Title: LOC_Os11g07850 Protein-tyrosine phosphatase containing protein, expressed, Oryza sativa

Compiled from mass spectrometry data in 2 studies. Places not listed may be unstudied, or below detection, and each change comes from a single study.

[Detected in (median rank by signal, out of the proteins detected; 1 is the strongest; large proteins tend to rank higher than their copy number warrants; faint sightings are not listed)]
• leaf (Oryza sativa with Magnaporthe oryzae)  #1500 of 2300 (1 study)
• leaf  #2500 of 5400 (2 studies, 1200 to 3800)
• seed  #3500 of 6000 (1 study)